IBA57, Iron-sulfur cluster assembly factor IBA57 in Macaca fascicularis

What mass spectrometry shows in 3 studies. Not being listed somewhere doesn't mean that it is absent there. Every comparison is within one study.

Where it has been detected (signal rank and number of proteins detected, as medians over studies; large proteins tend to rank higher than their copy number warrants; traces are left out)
liver; #2000 of 4300 (1 study)
cerebral cortex; #2600 of 5300 (1 study)
spinal cord; #3300 of 5200 (1 study)

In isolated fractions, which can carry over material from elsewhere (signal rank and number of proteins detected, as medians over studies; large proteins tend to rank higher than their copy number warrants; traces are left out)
cerebral cortex, synaptosomes; #2200 of 7900 (1 study)